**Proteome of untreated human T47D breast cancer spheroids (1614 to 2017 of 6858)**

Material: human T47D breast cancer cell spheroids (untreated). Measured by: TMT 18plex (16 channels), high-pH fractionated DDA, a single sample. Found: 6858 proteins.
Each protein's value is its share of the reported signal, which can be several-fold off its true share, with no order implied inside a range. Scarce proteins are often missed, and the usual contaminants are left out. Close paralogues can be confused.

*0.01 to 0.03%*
- AAAS – Aladin [Q9NRG9]
- ABCF2 – ATP-binding cassette sub-family F member 2 [Q9UG63]
- ACOT9 – Acyl-coenzyme A thioesterase 9, mitochondrial [Q9Y305]
- ADAM10 – Disintegrin and metalloproteinase domain-containing protein 10 [O14672]
- ADNP – Activity-dependent neuroprotector homeobox protein [Q9H2P0]
- AIP – AH receptor-interacting protein [O00170]
- ALDOC – Fructose-bisphosphate aldolase C [P09972]
- ANXA11 – Annexin A11 [P50995]
- AP1M2 – AP-1 complex subunit mu-2 [Q9Y6Q5]
- AP3M1 – AP-3 complex subunit mu-1 [Q9Y2T2]
- ARFIP1 – Arfaptin-1 [P53367]
- ARGLU1 – Arginine and glutamate-rich protein 1 [Q9NWB6]
- ARHGEF2 – Rho guanine nucleotide exchange factor 2 [Q92974]
- ASPH – Aspartyl/asparaginyl beta-hydroxylase [Q12797]
- ATP1B1 – Sodium/potassium-transporting ATPase subunit beta-1 [P05026]
- ATP5MG – ATP synthase F(0) complex subunit g, mitochondrial [O75964]
- BOP1 – Ribosome biogenesis protein BOP1 [Q14137]
- BPTF – Nucleosome-remodeling factor subunit BPTF [Q12830]
- BTF3 – Transcription factor BTF3 [P20290]
- CARM1 – Histone-arginine methyltransferase CARM1 [Q86X55]
- CCDC43 – Coiled-coil domain-containing protein 43 [Q96MW1]
- CD2AP – CD2-associated protein [Q9Y5K6]
- CD9 – CD9 antigen [P21926]
- CDC42BPB – Serine/threonine-protein kinase MRCK beta [Q9Y5S2]
- CDIPT – CDP-diacylglycerol--inositol 3-phosphatidyltransferase [O14735]
- CELF1 – CUGBP Elav-like family member 1 [Q92879]
- CERT1 – Ceramide transfer protein [Q9Y5P4]
- CETN2 – Centrin-2 [P41208]
- CHCHD3 – MICOS complex subunit MIC19 [Q9NX63]
- CHERP – Calcium homeostasis endoplasmic reticulum protein [Q8IWX8]
- CHMP1B – Charged multivesicular body protein 1b [Q7LBR1]
- CIAPIN1 – Anamorsin [Q6FI81]
- CISD2 – CDGSH iron-sulfur domain-containing protein 2 [Q8N5K1]
- CMPK1 – UMP-CMP kinase [P30085]
- CNPY3 – Protein canopy homolog 3 [Q9BT09]
- COA3 – Cytochrome c oxidase assembly factor 3 homolog, mitochondrial [Q9Y2R0]
- COL12A1 – Collagen alpha-1(XII) chain [Q99715]
- COLGALT1 – Procollagen galactosyltransferase 1 [Q8NBJ5]
- COPS3 – COP9 signalosome complex subunit 3 [Q9UNS2]
- CPSF3 – Cleavage and polyadenylation specificity factor subunit 3 [Q9UKF6]
- CRYZ – Quinone oxidoreductase [Q08257]
- CSTF2T – Cleavage stimulation factor subunit 2 tau variant [Q9H0L4]
- CTPS1 – CTP synthase 1 [P17812]
- CTSZ – Cathepsin Z [Q9UBR2]
- CUL4A – Cullin-4A [Q13619]
- CYB5R3 – NADH-cytochrome b5 reductase 3 [P00387]
- DAP3 – Small ribosomal subunit protein mS29 [P51398]
- DCPS – m7GpppX diphosphatase [Q96C86]
- DDX56 – Probable ATP-dependent RNA helicase DDX56 [Q9NY93]
- DERA – Deoxyribose-phosphate aldolase [Q9Y315]
- DHRS4 – Dehydrogenase/reductase SDR family member 4 [Q9BTZ2]
- DIP2B – Disco-interacting protein 2 homolog B [Q9P265]
- DNAJC19 – Mitochondrial import inner membrane translocase subunit TIM14 [Q96DA6]
- DRG1 – Developmentally-regulated GTP-binding protein 1 [Q9Y295]
- DUSP3 – Dual specificity protein phosphatase 3 [P51452]
- EIF5 – Eukaryotic translation initiation factor 5 [P55010]
- ELP1 – Elongator complex protein 1 [O95163]
- EML2 – Echinoderm microtubule-associated protein-like 2 [O95834]
- EPB41L1 – Band 4.1-like protein 1 [Q9H4G0]
- EPB41L2 – Band 4.1-like protein 2 [O43491]
- EPHX2 – Bifunctional epoxide hydrolase 2 [P34913]
- ERAL1 – GTPase Era, mitochondrial [O75616]
- ERAP1 – Endoplasmic reticulum aminopeptidase 1 [Q9NZ08]
- ERBIN – Erbin [Q96RT1]
- ERC1 – ELKS/Rab6-interacting/CAST family member 1 [Q8IUD2]
- ESD – S-formylglutathione hydrolase [P10768]
- ESRP2 – Epithelial splicing regulatory protein 2 [Q9H6T0]
- ETFDH – Electron transfer flavoprotein-ubiquinone oxidoreductase, mitochondrial [Q16134]
- EXOC5 – Exocyst complex component 5 [O00471]
- EXOC8 – Exocyst complex component 8 [Q8IYI6]
- FAM91A1 – Protein FAM91A1 [Q658Y4]
- FAR1 – Fatty acyl-CoA reductase 1 [Q8WVX9]
- FUCA2 – Plasma alpha-L-fucosidase [Q9BTY2]
- FXR2 – RNA-binding protein FXR2 [P51116]
- FYCO1 – FYVE and coiled-coil domain-containing protein 1 [Q9BQS8]
- GALNT7 – N-acetylgalactosaminyltransferase 7 [Q86SF2]
- GFUS – GDP-L-fucose synthase [Q13630]
- GGPS1 – Geranylgeranyl pyrophosphate synthase [O95749]
- GHITM – Growth hormone-inducible transmembrane protein [Q9H3K2]
- GM2A – Ganglioside GM2 activator [P17900]
- GMFB – Glia maturation factor beta [P60983]
- GMPPB – Mannose-1-phosphate guanylyltransferase catalytic subunit beta [Q9Y5P6]
- GNAI2 – Guanine nucleotide-binding protein G(i) subunit alpha-2 [P04899]
- GNL1 – Guanine nucleotide-binding protein-like 1 [P36915]
- GNL3 – Guanine nucleotide-binding protein-like 3 [Q9BVP2]
- GNPDA1 – Glucosamine-6-phosphate deaminase 1 [P46926]
- GOLGA1 – Golgin subfamily A member 1 [Q92805]
- GOPC – Golgi-associated PDZ and coiled-coil motif-containing protein [Q9HD26]
- GORASP2 – Golgi reassembly-stacking protein 2 [Q9H8Y8]
- GSR – Glutathione reductase, mitochondrial [P00390]
- H1-10 – Histone H1.10 [Q92522]
- HACD2 – Very-long-chain (3R)-3-hydroxyacyl-CoA dehydratase 2 [Q6Y1H2]
- HAT1 – Histone acetyltransferase type B catalytic subunit [O14929]
- HDAC2 – Histone deacetylase 2 [Q92769]
- HDHD3 – Haloacid dehalogenase-like hydrolase domain-containing protein 3 [Q9BSH5]
- HEBP1 – Heme-binding protein 1 [Q9NRV9]
- HMBS – Porphobilinogen deaminase [P08397]
- HMGB3 – High mobility group protein B3 [O15347]
- HMGN5 – High mobility group nucleosome-binding domain-containing protein 5 [P82970]
- HNRNPA0 – Heterogeneous nuclear ribonucleoprotein A0 [Q13151]
- HTT – Huntingtin [P42858]
- IST1 – IST1 homolog [P53990]
- ITGA6 – Integrin alpha-6 [P23229]
- ITGAV – Integrin alpha-V [P06756]
- KIF4A – Chromosome-associated kinesin KIF4A [O95239]
- LAMB1 – Laminin subunit beta-1 [P07942]
- LAMB2 – Laminin subunit beta-2 [P55268]
- LARP7 – La-related protein 7 [Q4G0J3]
- LEMD2 – LEM domain-containing protein 2 [Q8NC56]
- LGALS3BP – Galectin-3-binding protein [Q08380]
- LPCAT1 – Lysophosphatidylcholine acyltransferase 1 [Q8NF37]
- LSM6 – U6 snRNA-associated Sm-like protein LSm6 [P62312]
- LSS – Lanosterol synthase [P48449]
- LYPLAL1 – Lysophospholipase-like protein 1 [Q5VWZ2]
- MAP2K2 – Dual specificity mitogen-activated protein kinase kinase 2 [P36507]
- MAT2B – Methionine adenosyltransferase 2 subunit beta [Q9NZL9]
- MBD3 – Methyl-CpG-binding domain protein 3 [O95983]
- MDN1 – Midasin [Q9NU22]
- METAP2 – Methionine aminopeptidase 2 [P50579]
- METTL13 – eEF1A lysine and N-terminal methyltransferase [Q8N6R0]
- MIA2 – Melanoma inhibitory activity protein 2 [Q96PC5]
- MLH1 – DNA mismatch repair protein Mlh1 [P40692]
- MOB3B – MOB kinase activator 3B [Q86TA1]
- MRPL19 – Large ribosomal subunit protein bL19m [P49406]
- MRPL37 – Large ribosomal subunit protein mL37 [Q9BZE1]
- MRPL44 – Large ribosomal subunit protein mL44 [Q9H9J2]
- MRPL45 – Large ribosomal subunit protein mL45 [Q9BRJ2]
- MRPS22 – Small ribosomal subunit protein mS22 [P82650]
- MRPS28 – Small ribosomal subunit protein bS1m [Q9Y2Q9]
- MRPS9 – Small ribosomal subunit protein uS9m [P82933]
- MRRF – Ribosome-recycling factor, mitochondrial [Q96E11]
- MTARC2 – Mitochondrial amidoxime reducing component 2 [Q969Z3]
- MTCH1 – Mitochondrial carrier homolog 1 [Q9NZJ7]
- MYDGF – Myeloid-derived growth factor [Q969H8]
- NAA50 – N-alpha-acetyltransferase 50 [Q9GZZ1]
- NACA – Nascent polypeptide-associated complex subunit alpha [Q13765]
- NBAS – NBAS subunit of NRZ tethering complex [A2RRP1]
- NCBP2 – Nuclear cap-binding protein subunit 2 [P52298]
- NCSTN – Nicastrin [Q92542]
- NDUFA4 – Cytochrome c oxidase subunit NDUFA4 [O00483]
- NDUFA8 – NADH dehydrogenase [ubiquinone] 1 alpha subcomplex subunit 8 [P51970]
- NDUFA9 – NADH dehydrogenase [ubiquinone] 1 alpha subcomplex subunit 9, mitochondrial [Q16795]
- NDUFAF2 – NADH dehydrogenase [ubiquinone] 1 alpha subcomplex assembly factor 2 [Q8N183]
- NEK9 – Serine/threonine-protein kinase Nek9 [Q8TD19]
- NELFB – Negative elongation factor B [Q8WX92]
- NENF – Neudesin [Q9UMX5]
- NFKB2 – Nuclear factor NF-kappa-B p100 subunit [Q00653]
- NIPBL – Nipped-B-like protein [Q6KC79]
- NIPSNAP2 – Protein NipSnap homolog 2 [O75323]
- NMD3 – 60S ribosomal export protein NMD3 [Q96D46]
- NME3 – Nucleoside diphosphate kinase 3 [Q13232]
- NOC3L – Nucleolar complex protein 3 homolog [Q8WTT2]
- NPLOC4 – Nuclear protein localization protein 4 homolog [Q8TAT6]
- NSDHL – Sterol-4-alpha-carboxylate 3-dehydrogenase, decarboxylating [Q15738]
- OCIAD1 – OCIA domain-containing protein 1 [Q9NX40]
- OGT – UDP-N-acetylglucosamine--peptide N-acetylglucosaminyltransferase 110 kDa subunit [O15294]
- OXA1L – Mitochondrial inner membrane protein OXA1L [Q15070]
- OXSR1 – Serine/threonine-protein kinase OSR1 [O95747]
- PAFAH1B2 – Platelet-activating factor acetylhydrolase IB subunit alpha2 [P68402]
- PAIP1 – Polyadenylate-binding protein-interacting protein 1 [Q9H074]
- PCBD1 – Pterin-4-alpha-carbinolamine dehydratase [P61457]
- PCNP – PEST proteolytic signal-containing nuclear protein [Q8WW12]
- PDCD5 – Programmed cell death protein 5 [O14737]
- PFDN2 – Prefoldin subunit 2 [Q9UHV9]
- PGRMC1 – Membrane-associated progesterone receptor component 1 [O00264]
- PHF5A – PHD finger-like domain-containing protein 5A [Q7RTV0]
- PHIP – PH-interacting protein [Q8WWQ0]
- PIGK – GPI-anchor transamidase [Q92643]
- PIK3R1 – Phosphatidylinositol 3-kinase regulatory subunit alpha [P27986]
- PIR – Pirin [O00625]
- PITPNB – Phosphatidylinositol transfer protein beta isoform [P48739]
- PLBD2 – Putative phospholipase B-like 2 [Q8NHP8]
- PLOD2 – Procollagen-lysine,2-oxoglutarate 5-dioxygenase 2 [O00469]
- PLRG1 – Pleiotropic regulator 1 [O43660]
- PPID – Peptidyl-prolyl cis-trans isomerase D [Q08752]
- PPIG – Peptidyl-prolyl cis-trans isomerase G [Q13427]
- PPP1R10 – Serine/threonine-protein phosphatase 1 regulatory subunit 10 [Q96QC0]
- PPP1R7 – Protein phosphatase 1 regulatory subunit 7 [Q15435]
- PPP2R5A – Serine/threonine-protein phosphatase 2A 56 kDa regulatory subunit alpha isoform [Q15172]
- PRDX3 – Thioredoxin-dependent peroxide reductase, mitochondrial [P30048]
- PRKCD – Protein kinase C delta type [Q05655]
- PSAT1 – Phosphoserine aminotransferase [Q9Y617]
- PSMB3 – Proteasome subunit beta type-3 [P49720]
- PSMB4 – Proteasome subunit beta type-4 [P28070]
- PSMD14 – 26S proteasome non-ATPase regulatory subunit 14 [O00487]
- PSMD4 – 26S proteasome non-ATPase regulatory subunit 4 [P55036]
- PSME3IP1 – PSME3-interacting protein [Q9GZU8]
- PUM3 – Pumilio homolog 3 [Q15397]
- PURB – Transcriptional regulator protein Pur-beta [Q96QR8]
- PWP2 – Periodic tryptophan protein 2 homolog [Q15269]
- PXN – Paxillin [P49023]
- RACGAP1 – Rac GTPase-activating protein 1 [Q9H0H5]
- RAD21 – Double-strand-break repair protein rad21 homolog [O60216]
- RANBP3 – Ran-binding protein 3 [Q9H6Z4]
- RB1 – Retinoblastoma-associated protein [P06400]
- RBM17 – Splicing factor 45 [Q96I25]
- RBM27 – RNA-binding protein 27 [Q9P2N5]
- RBM3 – RNA-binding protein 3 [P98179]
- RCOR1 – REST corepressor 1 [Q9UKL0]
- RHEB – GTP-binding protein Rheb [Q15382]
- RIGI – Antiviral innate immune response receptor RIG-I [O95786]
- RIPK1 – Receptor-interacting serine/threonine-protein kinase 1 [Q13546]
- RPL23 – Large ribosomal subunit protein uL14 [P62829]
- RPL32 – Large ribosomal subunit protein eL32 [P62910]
- RPS14 – Small ribosomal subunit protein uS11 [P62263]
- RPS26 – Small ribosomal subunit protein eS26 [P62854]
- RPS27 – Small ribosomal subunit protein eS27 [P42677]
- RPS6KA3 – Ribosomal protein S6 kinase alpha-3 [P51812]
- RRP1 – Ribosomal RNA processing protein 1 homolog A [P56182]
- RRP9 – U3 small nucleolar RNA-interacting protein 2 [O43818]
- SCD – Stearoyl-CoA desaturase [O00767]
- SCO1 – Protein SCO1 homolog, mitochondrial [O75880]
- SCYL2 – SCY1-like protein 2 [Q6P3W7]
- SDF4 – 45 kDa calcium-binding protein [Q9BRK5]
- SEC22B – Vesicle-trafficking protein SEC22b [O75396]
- SEC23A – Protein transport protein Sec23A [Q15436]
- SF3B6 – Splicing factor 3B subunit 6 [Q9Y3B4]
- SH3BGRL – Adapter SH3BGRL [O75368]
- SH3GL1 – Endophilin-A2 [Q99961]
- SKIC2 – Superkiller complex protein 2 [Q15477]
- SLC25A10 – Mitochondrial dicarboxylate carrier [Q9UBX3]
- SLC44A2 – Choline transporter-like protein 2 [Q8IWA5]
- SLC4A1AP – Kanadaptin [Q9BWU0]
- SLC4A7 – Sodium bicarbonate cotransporter 3 [Q9Y6M7]
- SMARCA1 – SWI/SNF-related matrix-associated actin-dependent regulator of chromatin subfamily A member 1 [P28370]
- SMS – Spermine synthase [P52788]
- SNRPA1 – U2 small nuclear ribonucleoprotein A' [P09661]
- SNRPB2 – U2 small nuclear ribonucleoprotein B'' [P08579]
- SNX27 – Sorting nexin-27 [Q96L92]
- SPTLC1 – Serine palmitoyltransferase 1 [O15269]
- SRPK1 – SRSF protein kinase 1 [Q96SB4]
- SRRM1 – Serine/arginine repetitive matrix protein 1 [Q8IYB3]
- SSR3 – Translocon-associated protein subunit gamma [Q9UNL2]
- SSRP1 – FACT complex subunit SSRP1 [Q08945]
- STAG2 – Cohesin subunit SA-2 [Q8N3U4]
- STAT5B – Signal transducer and activator of transcription 5B [P51692]
- STAT6 – Signal transducer and activator of transcription 6 [P42226]
- STRN – Striatin [O43815]
- STS – Steryl-sulfatase [P08842]
- STT3B – Dolichyl-diphosphooligosaccharide--protein glycosyltransferase subunit STT3B [Q8TCJ2]
- STUB1 – E3 ubiquitin-protein ligase CHIP [Q9UNE7]
- SUMF2 – Inactive C-alpha-formylglycine-generating enzyme 2 [Q8NBJ7]
- SURF1 – Surfeit locus protein 1 [Q15526]
- SYVN1 – E3 ubiquitin-protein ligase synoviolin [Q86TM6]
- TACO1 – Translational activator of cytochrome c oxidase 1 [Q9BSH4]
- TAOK1 – Serine/threonine-protein kinase TAO1 [Q7L7X3]
- TAX1BP1 – Tax1-binding protein 1 [Q86VP1]
- TBCB – Tubulin-folding cofactor B [Q99426]
- THUMPD3 – tRNA (guanine(6)-N(2))-methyltransferase THUMP3 [Q9BV44]
- TIMM50 – Mitochondrial import inner membrane translocase subunit TIM50 [Q3ZCQ8]
- TJP3 – Tight junction protein ZO-3 [O95049]
- TLE3 – Transducin-like enhancer protein 3 [Q04726]
- TMEM126A – Transmembrane protein 126A [Q9H061]
- TMEM87A – Transmembrane protein 87A [Q8NBN3]
- TMEM97 – Sigma intracellular receptor 2 [Q5BJF2]
- TOMM34 – Mitochondrial import receptor subunit TOM34 [Q15785]
- TPMT – Thiopurine S-methyltransferase [P51580]
- TRAPPC4 – Trafficking protein particle complex subunit 4 [Q9Y296]
- TRIM26 – Tripartite motif-containing protein 26 [Q12899]
- TSNAX – Translin-associated protein X [Q99598]
- TUBGCP2 – Gamma-tubulin complex component 2 [Q9BSJ2]
- U2AF1 – Splicing factor U2AF 35 kDa subunit [Q01081]
- UBA2 – SUMO-activating enzyme subunit 2 [Q9UBT2]
- UBA3 – NEDD8-activating enzyme E1 catalytic subunit [Q8TBC4]
- UBE2E1 – Ubiquitin-conjugating enzyme E2 E1 [P51965]
- UBE2M – NEDD8-conjugating enzyme Ubc12 [P61081]
- UBE2O – (E3-independent) E2 ubiquitin-conjugating enzyme [Q9C0C9]
- UBE2Z – Ubiquitin-conjugating enzyme E2 Z [Q9H832]
- UBE4B – Ubiquitin conjugation factor E4 B [O95155]
- UBFD1 – Ubiquitin domain-containing protein UBFD1 [O14562]
- UHRF1 – E3 ubiquitin-protein ligase UHRF1 [Q96T88]
- USP24 – Ubiquitin carboxyl-terminal hydrolase 24 [Q9UPU5]
- VASP – Vasodilator-stimulated phosphoprotein [P50552]
- VPS11 – Vacuolar protein sorting-associated protein 11 homolog [Q9H270]
- VPS16 – Vacuolar protein sorting-associated protein 16 homolog [Q9H269]
- VPS53 – Vacuolar protein sorting-associated protein 53 homolog [Q5VIR6]
- VTA1 – Vacuolar protein sorting-associated protein VTA1 homolog [Q9NP79]
- WDR12 – Ribosome biogenesis protein WDR12 [Q9GZL7]
- WDR3 – WD repeat-containing protein 3 [Q9UNX4]
- WDR82 – WD repeat-containing protein 82 [Q6UXN9]
- XPC – DNA repair protein complementing XP-C cells [Q01831]
- YTHDC1 – YTH domain-containing protein 1 [Q96MU7]
- YTHDF3 – YTH domain-containing family protein 3 [Q7Z739]
- ZMYND8 – MYND-type zinc finger-containing chromatin reader ZMYND8 [Q9ULU4]

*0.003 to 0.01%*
- ABCA3 – Phospholipid-transporting ATPase ABCA3 [Q99758]
- ACAA2 – 3-ketoacyl-CoA thiolase, mitochondrial [P42765]
- ADSL – Adenylosuccinate lyase [P30566]
- ASAH1 – Acid ceramidase [Q13510]
- ATAD1 – Outer mitochondrial transmembrane helix translocase [Q8NBU5]
- ATP6V1G1 – V-type proton ATPase subunit G 1 [O75348]
- ATXN2 – Ataxin-2 [Q99700]
- AZGP1 – Zinc-alpha-2-glycoprotein [P25311]
- B3GAT3 – Galactosylgalactosylxylosylprotein 3-beta-glucuronosyltransferase 3 [O94766]
- BSG – Basigin [P35613]
- BST2 – Bone marrow stromal antigen 2 [Q10589]
- C19orf53 – Leydig cell tumor 10 kDa protein homolog [Q9UNZ5]
- CAMK2D – Calcium/calmodulin-dependent protein kinase type II subunit delta [Q13557]
- CAPG – Macrophage-capping protein [P40121]
- CCDC9 – Coiled-coil domain-containing protein 9 [Q9Y3X0]
- CDC42BPA – Serine/threonine-protein kinase MRCK alpha [Q5VT25]
- CDC42EP4 – Cdc42 effector protein 4 [Q9H3Q1]
- CIT – Citron Rho-interacting kinase [O14578]
- COG3 – Conserved oligomeric Golgi complex subunit 3 [Q96JB2]
- COTL1 – Coactosin-like protein [Q14019]
- COX15 – Heme A synthase COX15 [Q7KZN9]
- CRK – Adapter molecule crk [P46108]
- CSNK2A2 – Casein kinase II subunit alpha' [P19784]
- DBNL – Drebrin-like protein [Q9UJU6]
- DDT – D-dopachrome decarboxylase [P30046]
- DDX41 – Probable ATP-dependent RNA helicase DDX41 [Q9UJV9]
- DNAAF5 – Dynein axonemal assembly factor 5 [Q86Y56]
- DNAJC9 – DnaJ homolog subfamily C member 9 [Q8WXX5]
- DSTN – Destrin [P60981]
- EFL1 – Elongation factor-like GTPase 1 [Q7Z2Z2]
- EI24 – Etoposide-induced protein 2.4 homolog [O14681]
- EIF2B2 – Translation initiation factor eIF2B subunit beta [P49770]
- ELAC2 – Zinc phosphodiesterase ELAC protein 2 [Q9BQ52]
- EPS15 – Epidermal growth factor receptor substrate 15 [P42566]
- FAM114A1 – Protein NOXP20 [Q8IWE2]
- FAM114A2 – Protein FAM114A2 [Q9NRY5]
- FAM98B – Protein FAM98B [Q52LJ0]
- FLAD1 – FAD synthase [Q8NFF5]
- GALNS – N-acetylgalactosamine-6-sulfatase [P34059]
- GCC2 – GRIP and coiled-coil domain-containing protein 2 [Q8IWJ2]
- GIPC1 – PDZ domain-containing protein GIPC1 [O14908]
- GLB1 – Beta-galactosidase [P16278]
- GNL2 – Nucleolar GTP-binding protein 2 [Q13823]
- GOLPH3 – Golgi phosphoprotein 3 [Q9H4A6]
- HACD3 – Very-long-chain (3R)-3-hydroxyacyl-CoA dehydratase 3 [Q9P035]
- IFIT1 – Antiviral innate immune response effector IFIT1 [P09914]
- IMPA1 – Inositol monophosphatase 1 [P29218]
- JAK1 – Tyrosine-protein kinase JAK1 [P23458]
- KRR1 – KRR1 small subunit processome component homolog [Q13601]
- LSG1 – Large subunit GTPase 1 homolog [Q9H089]
- LUZP1 – Leucine zipper protein 1 [Q86V48]
- LZIC – Protein LZIC [Q8WZA0]
- MAPK14 – Mitogen-activated protein kinase 14 [Q16539]
- ME2 – NAD-dependent malic enzyme, mitochondrial [P23368]
- MRM3 – rRNA methyltransferase 3, mitochondrial [Q9HC36]
- MRPL1 – Large ribosomal subunit protein uL1m [Q9BYD6]
- MTX1 – Metaxin-1 [Q13505]
- MYO9B – Unconventional myosin-IXb [Q13459]
- NCAPH – Condensin complex subunit 2 [Q15003]
- NDUFS3 – NADH dehydrogenase [ubiquinone] iron-sulfur protein 3, mitochondrial [O75489]
- NECTIN2 – Nectin-2 [Q92692]
- NEDD4L – E3 ubiquitin-protein ligase NEDD4-like [Q96PU5]
- NIT2 – Omega-amidase NIT2 [Q9NQR4]
- NKRF – NF-kappa-B-repressing factor [O15226]
- NOC2L – Nucleolar complex protein 2 homolog [Q9Y3T9]
- NOL11 – Nucleolar protein 11 [Q9H8H0]
- NT5C3A – Cytosolic 5'-nucleotidase 3A [Q9H0P0]
- NUP88 – Nuclear pore complex protein Nup88 [Q99567]
- OAS2 – 2'-5'-oligoadenylate synthase 2 [P29728]
- OSBPL8 – Oxysterol-binding protein-related protein 8 [Q9BZF1]
- PABPN1 – Polyadenylate-binding protein 2 [Q86U42]
- PALLD – Palladin [Q8WX93]
- PAPSS1 – Bifunctional 3'-phosphoadenosine 5'-phosphosulfate synthase 1 [O43252]
- PBDC1 – Protein PBDC1 [Q9BVG4]
- PDLIM1 – PDZ and LIM domain protein 1 [O00151]
- PDXK – Pyridoxal kinase [O00764]
- PEF1 – Peflin [Q9UBV8]
- PFN2 – Profilin-2 [P35080]
- PKN2 – Serine/threonine-protein kinase N2 [Q16513]
- PLPBP – Pyridoxal phosphate homeostasis protein [O94903]
- PRORP – Mitochondrial ribonuclease P catalytic subunit [O15091]
- PRPF31 – U4/U6 small nuclear ribonucleoprotein Prp31 [Q8WWY3]
- PRPF4 – U4/U6 small nuclear ribonucleoprotein Prp4 [O43172]
- PRPS2 – Ribose-phosphate pyrophosphokinase 2 [P11908]
- PRRC2A – Protein PRRC2A [P48634]
- PSMB1 – Proteasome subunit beta type-1 [P20618]
- PTK7 – Inactive tyrosine-protein kinase 7 [Q13308]
- PTPN12 – Tyrosine-protein phosphatase non-receptor type 12 [Q05209]
- PWP1 – Periodic tryptophan protein 1 homolog [Q13610]
- PXDN – Peroxidasin homolog [Q92626]
- PXMP4 – Peroxisomal membrane protein 4 [Q9Y6I8]
- PYCR1 – Pyrroline-5-carboxylate reductase 1, mitochondrial [P32322]
- RABGEF1 – Rab5 GDP/GTP exchange factor [Q9UJ41]
- RALB – Ras-related protein Ral-B [P11234]
- RDH11 – Retinol dehydrogenase 11 [Q8TC12]
- REEP3 – Receptor expression-enhancing protein 3 [Q6NUK4]
- RPS23 – Small ribosomal subunit protein uS12 [P62266]
- RRM2 – Ribonucleoside-diphosphate reductase subunit M2 [P31350]
- RRS1 – Ribosome biogenesis regulatory protein homolog [Q15050]
- RTF1 – RNA polymerase-associated protein RTF1 homolog [Q92541]
- RUSF1 – RUS family member 1 [Q96GQ5]
- SH3GLB1 – Endophilin-B1 [Q9Y371]
- SRPRB – Signal recognition particle receptor subunit beta [Q9Y5M8]
- STARD10 – START domain-containing protein 10 [Q9Y365]
- SURF6 – Surfeit locus protein 6 [O75683]
- TBC1D23 – TBC1 domain family member 23 [Q9NUY8]
- TIMM17B – Mitochondrial import inner membrane translocase subunit Tim17-B [O60830]
- TMED5 – Transmembrane emp24 domain-containing protein 5 [Q9Y3A6]
- TMTC3 – Protein O-mannosyl-transferase TMTC3 [Q6ZXV5]
- TOR1A – Torsin-1A [O14656]
- TTLL12 – Tubulin--tyrosine ligase-like protein 12 [Q14166]
- TUBG1 – Tubulin gamma-1 chain [P23258]
- TXLNG – Gamma-taxilin [Q9NUQ3]
- TXNDC9 – Thioredoxin domain-containing protein 9 [O14530]
- UBE2R2 – Ubiquitin-conjugating enzyme E2 R2 [Q712K3]
- UPF2 – Regulator of nonsense transcripts 2 [Q9HAU5]
- UQCRH – Cytochrome b-c1 complex subunit 6, mitochondrial [P07919]
- VPS33A – Vacuolar protein sorting-associated protein 33A [Q96AX1]
- WASHC4 – WASH complex subunit 4 [Q2M389]
- WDR26 – WD repeat-containing protein 26 [Q9H7D7]